Danio rerio ppm1g Protein phosphatase 1G

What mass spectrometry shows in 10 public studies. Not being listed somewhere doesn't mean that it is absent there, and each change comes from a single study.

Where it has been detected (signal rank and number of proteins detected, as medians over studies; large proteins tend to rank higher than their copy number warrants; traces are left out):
• sperm; no. 610 of 4700 (1 study)
• endothelial cells; no. 620 of 2000 (1 study)
• PAC2 cells; no. 1100 of 6400 (1 study)
• embryo; no. 890 of 2700 (2 studies, 790 to 990)
• liver; no. 1400 of 5200 (1 study)
• testis; no. 670 of 1100 (1 study)
• larval trunk; no. 1700 of 5700 (1 study)
• eye; no. 1400 of 2700 (1 study)
• atrium; no. 2200 of 5300 (1 study)
• ventricle; no. 2600 of 5000 (1 study)

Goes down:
• zebrafish PAC2 embryonic cell line cultured cells; day 14 (stationary phase) vs day 8 (exponential phase): 1.7-fold (n=4)
• zebrafish PAC2 embryonic cell line cultured cells; day 28 (late stationary phase) vs day 4 (early exponential phase): 2.6-fold (n=3)
• zebrafish PAC2 embryonic cell line cultured cells; day 18 (early stationary phase) vs day 7 (mid-exponential phase): 2.2-fold (n=3)